# Col6a4 (Collagen, type VI, alpha 4) in Rattus norvegicus

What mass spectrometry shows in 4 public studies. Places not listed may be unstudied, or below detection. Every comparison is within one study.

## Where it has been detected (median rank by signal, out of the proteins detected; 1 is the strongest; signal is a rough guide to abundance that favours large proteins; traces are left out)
• colon	rank 1200 of 1800 (1 study)
• testis	rank 2100 of 4400 (2 studies, 1700 to 2600)
• INS-1 cells	rank 2900 of 5000 (1 study)

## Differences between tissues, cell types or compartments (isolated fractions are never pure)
• testis vs kidney, in Rattus norvegicus: quantified only in testis (n=4)